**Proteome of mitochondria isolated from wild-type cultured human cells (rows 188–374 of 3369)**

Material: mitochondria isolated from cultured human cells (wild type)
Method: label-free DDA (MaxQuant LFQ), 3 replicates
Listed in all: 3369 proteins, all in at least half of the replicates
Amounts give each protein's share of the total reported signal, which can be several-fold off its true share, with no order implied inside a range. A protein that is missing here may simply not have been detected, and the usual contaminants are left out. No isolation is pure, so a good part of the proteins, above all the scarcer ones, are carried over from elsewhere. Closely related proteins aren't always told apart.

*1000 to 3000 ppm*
symbol	accession	description	known location
CNPY2	Q9Y2B0	Protein canopy homolog 2	endoplasmic reticulum
LETM1	O95202	Mitochondrial proton/calcium exchanger protein	mitochondrion
MICOS13	Q5XKP0	MICOS complex subunit MIC13	mitochondrion
RPL30	P62888	Large ribosomal subunit protein eL30	cytoplasm
RPN2	P04844	Dolichyl-diphosphooligosaccharide--protein glycosyltransferase subunit 2	endoplasmic reticulum
TIMM44	O43615	Mitochondrial import inner membrane translocase subunit TIM44	mitochondrion

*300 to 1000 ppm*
gene	accession	name	known location
AARS2	Q5JTZ9	Alanine--tRNA ligase, mitochondrial	mitochondrion
ACAA2	P42765	3-ketoacyl-CoA thiolase, mitochondrial	mitochondrion
ACADM	P11310	Medium-chain specific acyl-CoA dehydrogenase, mitochondrial	mitochondrion
ACADVL	P49748	Very long-chain specific acyl-CoA dehydrogenase, mitochondrial	mitochondrion
ACSL3	O95573	Fatty acid CoA ligase Acsl3	mitochondrion and peroxisome
AGPS	O00116	Alkyldihydroxyacetonephosphate synthase, peroxisomal	peroxisome
ALDH1B1	P30837	Aldehyde dehydrogenase X, mitochondrial	mitochondrion
ALDH2	P05091	Aldehyde dehydrogenase, mitochondrial	mitochondrion
ALDH7A1	P49419	Alpha-aminoadipic semialdehyde dehydrogenase	cytoplasm and cytosol
AP3B1	O00203	AP-3 complex subunit beta-1	cytoplasmic vesicle and clathrin-coated vesicle membrane
APMAP	Q9HDC9	Adipocyte plasma membrane-associated protein	membrane
ATP1B3	P54709	Sodium/potassium-transporting ATPase subunit beta-3	apical cell membrane and basolateral cell membrane
ATP2A2	P16615	Sarcoplasmic/endoplasmic reticulum calcium ATPase 2	endoplasmic reticulum and sarcoplasmic reticulum membrane
ATP5F1E/ATP5F1EP2	P56381	ATP synthase F(1) complex subunit epsilon, mitochondrial	mitochondrion
BASP1	P80723	Brain acid soluble protein 1	cell membrane and cell projection
BCAP31	P51572	B-cell receptor-associated protein 31	endoplasmic reticulum
BSG	P35613	Basigin	melanosome and cell membrane
CCDC51	Q96ER9	Mitochondrial potassium channel	mitochondrion
CCT7	Q99832	T-complex protein 1 subunit eta	cytoplasm
CFL1	P23528	Cofilin-1	nucleus and cytoplasm
CMC1	Q7Z7K0	COX assembly mitochondrial protein homolog	mitochondrion
CNP	P09543	2',3'-cyclic-nucleotide 3'-phosphodiesterase	membrane and melanosome
CNPY3	Q9BT09	Protein canopy homolog 3	endoplasmic reticulum
COA6	Q5JTJ3	Cytochrome c oxidase assembly factor 6 homolog	mitochondrion
CPSF1	Q10570	Cleavage and polyadenylation specificity factor subunit 1	nucleus and nucleoplasm
CTSD	P07339	Cathepsin D	lysosome and melanosome
CYB5R3	P00387	NADH-cytochrome b5 reductase 3	endoplasmic reticulum and mitochondrion
CYCS	P99999	Cytochrome c	mitochondrion
DARS2	Q6PI48	Aspartate--tRNA ligase, mitochondrial	mitochondrion
DDOST	P39656	Dolichyl-diphosphooligosaccharide--protein glycosyltransferase 48 kDa subunit	endoplasmic reticulum
DLD	P09622	Dihydrolipoyl dehydrogenase, mitochondrial	mitochondrion and nucleus
ECI1	P42126	Enoyl-CoA delta isomerase 1, mitochondrial	mitochondrion
EIF5A/EIF5AL1	P63241	Eukaryotic translation initiation factor 5A-1	cytoplasm and nucleus
EMC1	Q8N766	ER membrane protein complex subunit 1	endoplasmic reticulum
ENO1	P06733	Alpha-enolase	cytoplasm and cell membrane
ERP29	P30040	Endoplasmic reticulum resident protein 29	endoplasmic reticulum and melanosome
ERP44	Q9BS26	Endoplasmic reticulum resident protein 44	endoplasmic reticulum
FAHD1	Q6P587	Oxaloacetate tautomerase FAHD1, mitochondrial	mitochondrion and cytoplasm
FAM136A	Q96C01	Protein FAM136A	
FDXR	P22570	NADPH:adrenodoxin oxidoreductase, mitochondrial	mitochondrion
FECH	P22830	Ferrochelatase, mitochondrial	mitochondrion
FLNA	P21333	Filamin-A	cytoplasm and cell cortex
FLOT1	O75955	Flotillin-1	cell membrane and endosome
FLOT2	Q14254	Flotillin-2	cell membrane and membrane
FMNL2	Q96PY5	Formin-like protein 2	cytoplasm
GLS	O94925	Glutaminase kidney isoform, mitochondrial	mitochondrion and cytoplasm
GNAI3	P08754	Guanine nucleotide-binding protein G(i) subunit alpha-3	cytoplasm and cell membrane
GPD2	P43304	Glycerol-3-phosphate dehydrogenase, mitochondrial	mitochondrion
GRPEL1	Q9HAV7	GrpE protein homolog 1, mitochondrial	mitochondrion
H2AC14/H2AC12/H2AJ/…	Q99878	Histone H2A type 1-J	nucleus and chromosome
H2AZ2/H2AZ1	Q71UI9	Histone H2A.V	nucleus and chromosome
H3C1/H3-4/H3-5	P68431	Histone H3.1	nucleus and chromosome
HEXB	P07686	Beta-hexosaminidase subunit beta	lysosome and cytoplasmic vesicle
HMGB1/HMGB1P1	P09429	High mobility group protein B1	nucleus and chromosome
HSDL2	Q6YN16	Hydroxysteroid dehydrogenase-like protein 2	peroxisome and mitochondrion
HSPA8	P11142	Heat shock cognate 71 kDa protein	cytoplasm and melanosome
HYOU1	Q9Y4L1	Hypoxia up-regulated protein 1	endoplasmic reticulum
IDH3G	P51553	Isocitrate dehydrogenase [NAD] subunit gamma, mitochondrial	mitochondrion
IQGAP1	P46940	Ras GTPase-activating-like protein IQGAP1	cell membrane and nucleus
ISOC2	Q96AB3	Isochorismatase domain-containing protein 2	cytoplasm and nucleus
ITGB1	P05556	Integrin beta-1	cell membrane and cell projection
LDHB	P07195	L-lactate dehydrogenase B chain	cytoplasm and mitochondrion
LIN7C	Q9NUP9	Protein lin-7 homolog C	cell membrane and basolateral cell membrane
LMAN2	Q12907	Vesicular integral-membrane protein VIP36	endoplasmic reticulum and Golgi
LYRM7	Q5U5X0	Complex III assembly factor LYRM7	mitochondrion
MGST3	O14880	Glutathione S-transferase 3, mitochondrial	mitochondrion
MMUT	P22033	Methylmalonyl-CoA mutase, mitochondrial	mitochondrion and cytoplasm
MRM3	Q9HC36	rRNA methyltransferase 3, mitochondrial	mitochondrion
MRPL15	Q9P015	Large ribosomal subunit protein uL15m	mitochondrion
MRPL22	Q9NWU5	Large ribosomal subunit protein uL22m	mitochondrion
MRPL28	Q13084	Large ribosomal subunit protein bL28m	mitochondrion
MRPL3	P09001	Large ribosomal subunit protein uL3m	mitochondrion
MRPL4	Q9BYD3	Large ribosomal subunit protein uL4m	mitochondrion
MRPL43	Q8N983	Large ribosomal subunit protein mL43	mitochondrion
MRPL45	Q9BRJ2	Large ribosomal subunit protein mL45	mitochondrion
MRPL46	Q9H2W6	Large ribosomal subunit protein mL46	mitochondrion
MRPL53	Q96EL3	Large ribosomal subunit protein mL53	mitochondrion
MRPS2	Q9Y399	Small ribosomal subunit protein uS2m	mitochondrion
MRPS35	P82673	Small ribosomal subunit protein mS35	mitochondrion
MRPS7	Q9Y2R9	Small ribosomal subunit protein uS7m	mitochondrion
MRRF	Q96E11	Ribosome-recycling factor, mitochondrial	mitochondrion
MTCH2	Q9Y6C9	Mitochondrial carrier homolog 2	mitochondrion
MTHFD2	P13995	Bifunctional methylenetetrahydrofolate dehydrogenase/cyclohydrolase, mitochondrial	mitochondrion
MTX1	Q13505	Metaxin-1	membrane and mitochondrion
MTX2	O75431	Metaxin-2	mitochondrion
MYL12A/MYL12B	P19105	Myosin regulatory light chain 12A	
MYO1D	O94832	Unconventional myosin-Id	cytoplasm and perikaryon
NCLN	Q969V3	BOS complex subunit NCLN	endoplasmic reticulum
NDUFA2	O43678	NADH dehydrogenase [ubiquinone] 1 alpha subcomplex subunit 2	mitochondrion
NDUFA3	O95167	NADH dehydrogenase [ubiquinone] 1 alpha subcomplex subunit 3	mitochondrion
NDUFA4	O00483	Cytochrome c oxidase subunit NDUFA4	mitochondrion
NDUFA7	O95182	NADH dehydrogenase [ubiquinone] 1 alpha subcomplex subunit 7	mitochondrion
NDUFA9	Q16795	NADH dehydrogenase [ubiquinone] 1 alpha subcomplex subunit 9, mitochondrial	mitochondrion
NDUFB9	Q9Y6M9	NADH dehydrogenase [ubiquinone] 1 beta subcomplex subunit 9	mitochondrion
NDUFS2	O75306	NADH dehydrogenase [ubiquinone] iron-sulfur protein 2, mitochondrial	mitochondrion
NDUFS4	O43181	NADH dehydrogenase [ubiquinone] iron-sulfur protein 4, mitochondrial	mitochondrion
NDUFS5	O43920	NADH dehydrogenase [ubiquinone] iron-sulfur protein 5	mitochondrion
NDUFS7	O75251	NADH dehydrogenase [ubiquinone] iron-sulfur protein 7, mitochondrial	mitochondrion
NDUFS8	O00217	NADH dehydrogenase [ubiquinone] iron-sulfur protein 8, mitochondrial	mitochondrion
NDUFV2	P19404	NADH dehydrogenase [ubiquinone] flavoprotein 2, mitochondrial	mitochondrion
NIPSNAP1	Q9BPW8	Protein NipSnap homolog 1	mitochondrion
NIPSNAP2	O75323	Protein NipSnap homolog 2	mitochondrion
NME2	P22392	Nucleoside diphosphate kinase B	cytoplasm and cell projection
NSDHL	Q15738	Sterol-4-alpha-carboxylate 3-dehydrogenase, decarboxylating	endoplasmic reticulum and lipid droplet
OPA1	O60313	Dynamin-like GTPase OPA1, mitochondrial	mitochondrion
P4HA2	O15460	Prolyl 4-hydroxylase subunit alpha-2	endoplasmic reticulum
PDHA1	P08559	Pyruvate dehydrogenase E1 component subunit alpha, somatic form, mitochondrial	mitochondrion
PLD3	Q8IV08	5'-3' exonuclease PLD3	endoplasmic reticulum and lysosome
PNPT1	Q8TCS8	Polyribonucleotide nucleotidyltransferase 1, mitochondrial	cytoplasm and mitochondrion
POLDIP2	Q9Y2S7	Polymerase delta-interacting protein 2	mitochondrion and nucleus
POLRMT	O00411	DNA-directed RNA polymerase, mitochondrial	mitochondrion
PPIA	P62937	Peptidyl-prolyl cis-trans isomerase A	cytoplasm and secreted
PRDX2	P32119	Peroxiredoxin-2	cytoplasm
PTCD3	Q96EY7	Small ribosomal subunit protein mS39	mitochondrion
PTRH2	Q9Y3E5	Peptidyl-tRNA hydrolase 2, mitochondrial	mitochondrion
PYCR2	Q96C36	Pyrroline-5-carboxylate reductase 2	cytoplasm and mitochondrion
RAB10	P61026	Ras-related protein Rab-10	cytoplasmic vesicle membrane and Golgi
RAB5C	P51148	Ras-related protein Rab-5C	cell membrane and early endosome membrane
RAB6A	P20340	Ras-related protein Rab-6A	Golgi and cytoplasmic vesicle
RAB7A	P51149	Ras-related protein Rab-7a	cytoplasmic vesicle and phagosome membrane
RAC1	P63000	Ras-related C3 botulinum toxin substrate 1	cell membrane and melanosome
RACK1	P63244	Small ribosomal subunit protein RACK1	cell membrane and cytoplasm
RCN1	Q15293	Reticulocalbin-1	endoplasmic reticulum
RCN2	Q14257	Reticulocalbin-2	endoplasmic reticulum
RPL10	P27635	Large ribosomal subunit protein uL16	cytoplasm
RPL10A	P62906	Large ribosomal subunit protein uL1	cytoplasm
RPL12	P30050	Large ribosomal subunit protein uL11	cytoplasm
RPL13	P26373	Large ribosomal subunit protein eL13	cytoplasm
RPL14	P50914	Large ribosomal subunit protein eL14	cytoplasm
RPL18	Q07020	Large ribosomal subunit protein eL18	cytoplasm and cytosol
RPL19	P84098	Large ribosomal subunit protein eL19	cytoplasm
RPL23A	P62750	Large ribosomal subunit protein uL23	cytoplasm and nucleus
RPL24	P83731	Large ribosomal subunit protein eL24	cytoplasm
RPL26	P61254	Large ribosomal subunit protein uL24	cytoplasm
RPL27	P61353	Large ribosomal subunit protein eL27	cytoplasm and cytosol
RPL3	P39023	Large ribosomal subunit protein uL3	nucleus and nucleolus
RPL31	P62899	Large ribosomal subunit protein eL31	cytoplasm
RPL35	P42766	Large ribosomal subunit protein uL29	cytoplasm
RPL5	P46777	Large ribosomal subunit protein uL18	cytoplasm and nucleus
RPL6	Q02878	Large ribosomal subunit protein eL6	cytoplasm and cytosol
RPLP2	P05387	Large ribosomal subunit protein P2	
RPS10	P46783	Small ribosomal subunit protein eS10	cytoplasm and nucleus
RPS11	P62280	Small ribosomal subunit protein uS17	cytoplasm and nucleus
RPS13	P62277	Small ribosomal subunit protein uS15	cytoplasm and nucleus
RPS16	P62249	Small ribosomal subunit protein uS9	cytoplasm and nucleus
RPS17	P08708	Small ribosomal subunit protein eS17	cytoplasm and nucleus
RPS19	P39019	Small ribosomal subunit protein eS19	cytoplasm and nucleus
RPS2	P15880	Small ribosomal subunit protein uS5	cytoplasm and nucleus
RPS25	P62851	Small ribosomal subunit protein eS25	cytoplasm
RPS26/RPS26P11	P62854	Small ribosomal subunit protein eS26	cytoplasm and cytosol
RPS27A/UBA52/UBB/…	P62979	Ubiquitin-ribosomal protein eS31 fusion protein	cytoplasm and nucleus
RPS3	P23396	Small ribosomal subunit protein uS3	cytoplasm and nucleus
RPS3A	P61247	Small ribosomal subunit protein eS1	cytoplasm and nucleus
RPS4X	P62701	Small ribosomal subunit protein eS4, X isoform	cytoplasm and nucleus
RPS7	P62081	Small ribosomal subunit protein eS7	cytoplasm and cytoskeleton
RPS9	P46781	Small ribosomal subunit protein uS4	cytoplasm and nucleus
SCP2	P22307	Sterol carrier protein 2	peroxisome and cytoplasm
SLC16A1	P53985	Monocarboxylate transporter 1	cell membrane and basolateral cell membrane
SLC1A5	Q15758	Neutral amino acid transporter B(0)	cell membrane and melanosome
SLC25A1	P53007	Tricarboxylate transport protein, mitochondrial	mitochondrion
SLC25A4	P12235	ADP/ATP translocase 1	mitochondrion and membrane
SOD2	P04179	Superoxide dismutase [Mn], mitochondrial	mitochondrion
SPTBN1	Q01082	Spectrin beta chain, non-erythrocytic 1	cytoplasm and cytoskeleton
SUCLG1	P53597	Succinate--CoA ligase [ADP/GDP-forming] subunit alpha, mitochondrial	mitochondrion
TFAM	Q00059	Transcription factor A, mitochondrial	mitochondrion
TIMM23	O14925	Mitochondrial import inner membrane translocase subunit Tim23	mitochondrion
TIMM8A	O60220	Mitochondrial import inner membrane translocase subunit Tim8 A	mitochondrion
TKT	P29401	Transketolase	
TMED10	P49755	Transmembrane emp24 domain-containing protein 10	endoplasmic reticulum and Golgi
TOMM22	Q9NS69	Mitochondrial import receptor subunit TOM22 homolog	mitochondrion
TOMM6	Q96B49	Mitochondrial import receptor subunit TOM6 homolog	mitochondrion
TOMM70	O94826	Mitochondrial import receptor subunit TOM70	mitochondrion
TRMT10C	Q7L0Y3	tRNA methyltransferase 10 homolog C	mitochondrion
TSFM	P43897	Elongation factor Ts, mitochondrial	mitochondrion
TUBB	P07437	Tubulin beta chain	cytoplasm and cytoskeleton
TUBB2B	Q9BVA1	Tubulin beta-2B chain	cytoplasm and cytoskeleton
TUBB8/TUBB8B	Q3ZCM7	Tubulin beta-8 chain	cytoplasm and cytoskeleton
UGGT1	Q9NYU2	UDP-glucose:glycoprotein glucosyltransferase 1	endoplasmic reticulum
UQCRFS1/UQCRFS1P1	P47985	Cytochrome b-c1 complex subunit Rieske, mitochondrial	mitochondrion
VIM	P08670	Vimentin	cytoplasm and cytoskeleton
YWHAE	P62258	14-3-3 protein epsilon	nucleus and cytoplasm